# Glycine max LOC100500032, ATP synthase subunit d, mitochondrial [C6SZJ2]

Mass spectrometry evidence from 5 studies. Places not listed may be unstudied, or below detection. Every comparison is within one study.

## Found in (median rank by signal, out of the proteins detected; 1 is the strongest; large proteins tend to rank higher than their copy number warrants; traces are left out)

- root | rank 620 of 5500 (1 study)
- radicle | rank 720 of 3100 (1 study)
- alternative protein food | rank 2100 of 4300 (1 study)
- leaf | rank 3100 of 7200 (1 study)
- seed | rank 2200 of 3500 (1 study)